VIT_14s0108g01200 – V-SNARE domain-containing protein, Vitis vinifera

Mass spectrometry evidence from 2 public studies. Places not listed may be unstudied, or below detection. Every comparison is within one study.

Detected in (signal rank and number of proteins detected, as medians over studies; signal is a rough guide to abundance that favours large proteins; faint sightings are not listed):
leaf petiole [#830 of 3900 (1 study)]
leaf petiole (Vitis vinifera with Grapevine red blotch virus) [#930 of 4000 (1 study)]

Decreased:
post-veraison vs pre-veraison [berry mesocarp of Niagara Rosada grapevine]: quantified only in Pre-veraison (n=3)
post-veraison vs veraison [berry mesocarp of Niagara Rosada grapevine]: quantified only in Veraison (n=3)